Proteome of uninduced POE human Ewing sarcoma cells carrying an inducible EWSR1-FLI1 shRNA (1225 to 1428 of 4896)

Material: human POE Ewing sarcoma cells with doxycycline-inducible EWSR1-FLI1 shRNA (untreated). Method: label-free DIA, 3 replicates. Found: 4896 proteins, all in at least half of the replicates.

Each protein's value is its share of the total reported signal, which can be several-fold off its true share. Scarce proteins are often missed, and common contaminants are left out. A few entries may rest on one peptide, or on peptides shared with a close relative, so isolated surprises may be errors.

Procollagen-lysine,2-oxoglutarate 5-dioxygenase 1 (PLOD1): 120 ppm; Large ribosomal subunit protein eL43 (RPL37A): 120 ppm; SEC23-interacting protein (SEC23IP): 120 ppm; RNA helicase aquarius (AQR): 120 ppm; Glutathione S-transferase LANCL1 (LANCL1): 120 ppm; Dihydrolipoyl dehydrogenase, mitochondrial (DLD): 120 ppm; Paraspeckle component 1 (PSPC1): 120 ppm; Protein SON (SON): 120 ppm; Sorting nexin-18 (SNX18): 120 ppm; Cytochrome b5 type B (CYB5B): 120 ppm; Electron transfer flavoprotein subunit beta (ETFB): 120 ppm; CAAX prenyl protease 1 homolog (ZMPSTE24): 120 ppm; Importin-4 (IPO4): 120 ppm; Pre-mRNA-processing factor 40 homolog A (PRPF40A): 120 ppm.
Heat shock-related 70 kDa protein 2 (HSPA2): 120 ppm; SHC-transforming protein 1 (SHC1): 120 ppm; Kinesin-like protein KIF11 (KIF11): 120 ppm; Pre-rRNA-processing protein TSR1 homolog (TSR1): 120 ppm; NADH dehydrogenase [ubiquinone] 1 alpha subcomplex subunit 10, mitochondrial (NDUFA10): 120 ppm; Transportin-2 (TNPO2): 120 ppm; Serine/threonine-protein phosphatase 2A 65 kDa regulatory subunit A beta isoform (PPP2R1B): 120 ppm; Cullin-5 (CUL5): 120 ppm; Dihydrolipoyllysine-residue succinyltransferase component of 2-oxoglutarate dehydrogenase complex, mitochondrial (DLST): 120 ppm; Inosine triphosphate pyrophosphatase (ITPA): 120 ppm; Pinin (PNN): 120 ppm; Serine/threonine-protein kinase PAK 2 (PAK2): 120 ppm; Malignant T-cell-amplified sequence 1 (MCTS1): 120 ppm; Protocadherin gamma-C4 (PCDHGC4): 120 ppm.
MICOS complex subunit MIC13 (MICOS13): 120 ppm; CLIP-associating protein 1 (CLASP1): 120 ppm; Proteasome subunit beta type-7 (PSMB7): 120 ppm; BUB3-interacting and GLEBS motif-containing protein ZNF207 (ZNF207): 120 ppm; Glutathione S-transferase Mu 2 (GSTM2): 120 ppm; Tyrosine-protein phosphatase non-receptor type 1 (PTPN1): 120 ppm; Cold-inducible RNA-binding protein (CIRBP): 120 ppm; Ran-binding protein 3 (RANBP3): 120 ppm; Nuclear pore complex protein Nup93 (NUP93): 120 ppm; Chromobox protein homolog 5 (CBX5): 120 ppm; Protein LSM14 homolog A (LSM14A): 120 ppm; Ribose-phosphate pyrophosphokinase 1 (PRPS1): 120 ppm; Serine/threonine-protein phosphatase PP1-beta catalytic subunit (PPP1CB): 110 ppm; COP9 signalosome complex subunit 3 (COPS3): 110 ppm.
Small ribosomal subunit protein eS12 (RPS12): 110 ppm; Unconventional myosin-VIIa (MYO7A): 110 ppm; eIF5-mimic protein 2 (BZW1): 110 ppm; Catechol O-methyltransferase (COMT): 110 ppm; Vacuolar protein sorting-associated protein 29 (VPS29): 110 ppm; Early endosome antigen 1 (EEA1): 110 ppm; Dystonin (DST): 110 ppm; Fatty acid CoA ligase Acsl3 (ACSL3): 110 ppm; N-alpha-acetyltransferase 50 (NAA50): 110 ppm; Cleavage stimulation factor subunit 3 (CSTF3): 110 ppm; STE20-like serine/threonine-protein kinase (SLK): 110 ppm; Density-regulated protein (DENR): 110 ppm; Cytochrome c oxidase subunit NDUFA4 (NDUFA4): 110 ppm; Protein CutA (CUTA): 110 ppm.
Kinesin-like protein KIF14 (KIF14): 110 ppm; Peptidyl-prolyl cis-trans isomerase FKBP2 (FKBP2): 110 ppm; Nuclear receptor-binding protein (NRBP1): 110 ppm; NADH dehydrogenase [ubiquinone] 1 beta subcomplex subunit 11, mitochondrial (NDUFB11): 110 ppm; Actin-related protein 2/3 complex subunit 1A (ARPC1A): 110 ppm; DNA topoisomerase 2-beta (TOP2B): 110 ppm; pre-rRNA 2'-O-ribose RNA methyltransferase FTSJ3 (FTSJ3): 110 ppm; Dual specificity mitogen-activated protein kinase kinase 2 (MAP2K2): 110 ppm; Serine/arginine-rich splicing factor 4 (SRSF4): 110 ppm; General transcription factor IIH subunit 1 (GTF2H1): 110 ppm; Nuclear pore complex protein Nup214 (NUP214): 110 ppm; N-alpha-acetyltransferase 25, NatB auxiliary subunit (NAA25): 110 ppm; Aldo-keto reductase family 1 member B1 (AKR1B1): 110 ppm; Trafficking protein particle complex subunit 9 (TRAPPC9): 110 ppm.
UMP-CMP kinase (CMPK1): 110 ppm; Cullin-1 (CUL1): 110 ppm; Vacuolar protein sorting-associated protein 4B (VPS4B): 110 ppm; Peptidyl-prolyl cis-trans isomerase FKBP5 (FKBP5): 110 ppm; Polyribonucleotide nucleotidyltransferase 1, mitochondrial (PNPT1): 110 ppm; Dedicator of cytokinesis protein 5 (DOCK5): 110 ppm; Adenylate kinase isoenzyme 1 (AK1): 110 ppm; Thyroid receptor-interacting protein 6 (TRIP6): 110 ppm; Nucleolar transcription factor 1 (UBTF): 110 ppm; Myosin-14 (MYH14): 110 ppm; Transcription elongation regulator 1 (TCERG1): 110 ppm; Isocitrate dehydrogenase [NAD] subunit beta, mitochondrial (IDH3B): 110 ppm; Transcription elongation factor SPT5 (SUPT5H): 110 ppm; Ataxin-2 (ATXN2): 110 ppm.
NHL repeat-containing protein 2 (NHLRC2): 110 ppm; Monofunctional C1-tetrahydrofolate synthase, mitochondrial (MTHFD1L): 110 ppm; Olfactomedin-like protein 3 (OLFML3): 110 ppm; Procollagen galactosyltransferase 1 (COLGALT1): 110 ppm; Lymphokine-activated killer T-cell-originated protein kinase (PBK): 110 ppm; BRCA2 and CDKN1A-interacting protein (BCCIP): 110 ppm; Hepatoma-derived growth factor-related protein 2 (HDGFL2): 110 ppm; Importin subunit alpha-5 (KPNA1): 110 ppm; RNA-binding protein RO60 (RO60): 110 ppm; Protein LSM14 homolog B (LSM14B): 110 ppm; Ubiquitin carboxyl-terminal hydrolase isozyme L5 (UCHL5): 110 ppm; Ras suppressor protein 1 (RSU1): 110 ppm; Ras-related protein Rab-18 (RAB18): 110 ppm; U3 small nucleolar ribonucleoprotein protein MPP10 (MPHOSPH10): 110 ppm.
ATP-binding cassette sub-family B member 6 (ABCB6): 110 ppm; Luc7-like protein 3 (LUC7L3): 110 ppm; Eukaryotic translation initiation factor 2 subunit 3 (EIF2S3): 110 ppm; AMP deaminase 2 (AMPD2): 110 ppm; Rho GTPase-activating protein 1 (ARHGAP1): 110 ppm; SURP and G-patch domain-containing protein 2 (SUGP2): 110 ppm; WASH complex subunit 5 (WASHC5): 110 ppm; Guanine nucleotide-binding protein G(i) subunit alpha-2 (GNAI2): 110 ppm; Eukaryotic translation initiation factor 5 (EIF5): 110 ppm; Kinesin light chain 1 (KLC1): 110 ppm; Complex I assembly factor ACAD9, mitochondrial (ACAD9): 110 ppm; Pyruvate carboxylase, mitochondrial (PC): 110 ppm; ADP-ribosylation factor-like protein 3 (ARL3): 110 ppm; T-complex protein 1 subunit zeta-2 (CCT6B): 110 ppm.
DNA repair protein RAD50 (RAD50): 100 ppm; SWI/SNF-related matrix-associated actin-dependent regulator of chromatin subfamily D member 1 (SMARCD1): 100 ppm; Cell growth-regulating nucleolar protein (LYAR): 100 ppm; Ubiquitin-ribosomal protein eS31 fusion protein (RPS27A): 100 ppm; Delta(14)-sterol reductase LBR (LBR): 100 ppm; Protein Shroom3 (SHROOM3): 100 ppm; ATP-dependent Clp protease proteolytic subunit, mitochondrial (CLPP): 100 ppm; E3 ubiquitin-protein ligase UBR1 (UBR1): 100 ppm; Spermine synthase (SMS): 100 ppm; Protein LRATD2 (LRATD2): 100 ppm; Ethylmalonyl-CoA decarboxylase (ECHDC1): 100 ppm; Transducin-like enhancer protein 3 (TLE3): 100 ppm; Vesicle-associated membrane protein-associated protein B/C (VAPB): 100 ppm; Phosphopantothenate--cysteine ligase (PPCS): 100 ppm.
C-terminal-binding protein 1 (CTBP1): 100 ppm; Plexin-B2 (PLXNB2): 100 ppm; COP9 signalosome complex subunit 8 (COPS8): 100 ppm; NEDD8-conjugating enzyme Ubc12 (UBE2M): 100 ppm; Peptidyl-prolyl cis-trans isomerase F, mitochondrial (PPIF): 100 ppm; Acetyl-CoA carboxylase 1 (ACACA): 100 ppm; Cyclin-dependent kinase 4 (CDK4): 100 ppm; N-alpha-acetyltransferase 10 (NAA10): 100 ppm; Dynactin subunit 4 (DCTN4): 100 ppm; General transcription factor 3C polypeptide 3 (GTF3C3): 100 ppm; E3 ubiquitin-protein ligase ARIH1 (ARIH1): 100 ppm; Large ribosomal subunit protein mL37 (MRPL37): 100 ppm; AP-3 complex subunit mu-1 (AP3M1): 100 ppm; Dihydropteridine reductase (QDPR): 100 ppm.
Protein MEMO1 (MEMO1): 100 ppm; Rabankyrin-5 (ANKFY1): 100 ppm; N-acetyl-D-glucosamine kinase (NAGK): 100 ppm; Hexokinase-2 (HK2): 100 ppm; RNA-binding protein 10 (RBM10): 100 ppm; U4/U6 small nuclear ribonucleoprotein Prp4 (PRPF4): 100 ppm; Serine/threonine-protein phosphatase PP1-gamma catalytic subunit (PPP1CC): 100 ppm; CD276 antigen (CD276): 100 ppm; Paired amphipathic helix protein Sin3a (SIN3A): 100 ppm; Delta-1-pyrroline-5-carboxylate dehydrogenase, mitochondrial (ALDH4A1): 100 ppm; Nuclear pore complex protein Nup98-Nup96 (NUP98): 100 ppm; Olfactory receptor 1M1 (OR1M1): 100 ppm; Aldehyde dehydrogenase family 16 member A1 (ALDH16A1): 100 ppm; Prenylcysteine oxidase 1 (PCYOX1): 100 ppm.
Polyglutamine-binding protein 1 (PQBP1): 100 ppm; Regulator of microtubule dynamics protein 3 (RMDN3): 100 ppm; Zinc phosphodiesterase ELAC protein 2 (ELAC2): 100 ppm; Laminin subunit beta-2 (LAMB2): 100 ppm; Insulin-like growth factor 2 mRNA-binding protein 2 (IGF2BP2): 100 ppm; Nuclear pore complex protein Nup160 (NUP160): 100 ppm; Kynurenine--oxoglutarate transaminase 3 (KYAT3): 100 ppm; Large ribosomal subunit protein uL24 (RPL26): 100 ppm; Nucleoredoxin (NXN): 100 ppm; Methylosome protein WDR77 (WDR77): 100 ppm; Very-long-chain 3-oxoacyl-CoA reductase (HSD17B12): 100 ppm; Multiple myeloma tumor-associated protein 2 (MMTAG2): 100 ppm; Sorting nexin-9 (SNX9): 100 ppm; Serine/threonine-protein phosphatase 4 catalytic subunit (PPP4C): 100 ppm.
Lactadherin (MFGE8): 99 ppm; Cytoplasmic dynein 1 light intermediate chain 1 (DYNC1LI1): 99 ppm; Ras-related protein Rab-1B (RAB1B): 99 ppm; Protein FAM91A1 (FAM91A1): 99 ppm; Junction plakoglobin (JUP): 99 ppm; F-box only protein 38 (FBXO38): 99 ppm; Kinesin-like protein KIF2A (KIF2A): 99 ppm; Translation initiation factor eIF2B subunit epsilon (EIF2B5): 99 ppm; Interferon-induced protein with tetratricopeptide repeats 3 (IFIT3): 99 ppm; Transcriptional repressor p66-beta (GATAD2B): 99 ppm; MMS19 nucleotide excision repair protein homolog (MMS19): 99 ppm; TIP41-like protein (TIPRL): 98 ppm; Protein transport protein Sec23A (SEC23A): 98 ppm; DnaJ homolog subfamily A member 2 (DNAJA2): 98 ppm.
Ribosomal RNA processing protein 1 homolog A (RRP1): 98 ppm; OCIA domain-containing protein 1 (OCIAD1): 98 ppm; Large ribosomal subunit protein uL24m (MRPL24): 98 ppm; AH receptor-interacting protein (AIP): 98 ppm; Cytochrome P450 20A1 (CYP20A1): 98 ppm; Nucleoside diphosphate kinase B (NME2): 98 ppm; Serine/threonine-protein kinase 4 (STK4): 98 ppm; Synaptophysin-like protein 1 (SYPL1): 98 ppm; Kinectin (KTN1): 98 ppm; Peptidyl-prolyl cis-trans isomerase FKBP8 (FKBP8): 97 ppm; Prolyl endopeptidase (PREP): 97 ppm; LRP chaperone MESD (MESD): 97 ppm; MAP7 domain-containing protein 1 (MAP7D1): 97 ppm; ADP-ribosylation factor 5 (ARF5): 97 ppm.
Acyl-protein thioesterase 2 (LYPLA2): 97 ppm; Mitotic spindle assembly checkpoint protein MAD2A (MAD2L1): 96 ppm; Signal transducer and activator of transcription 6 (STAT6): 96 ppm; Ubiquitin carboxyl-terminal hydrolase 8 (USP8): 96 ppm; Serine/threonine-protein phosphatase 2A 56 kDa regulatory subunit delta isoform (PPP2R5D): 96 ppm; Nuclear pore complex protein Nup153 (NUP153): 96 ppm; Flotillin-1 (FLOT1): 96 ppm; ATPase family AAA domain-containing protein 3A (ATAD3A): 96 ppm.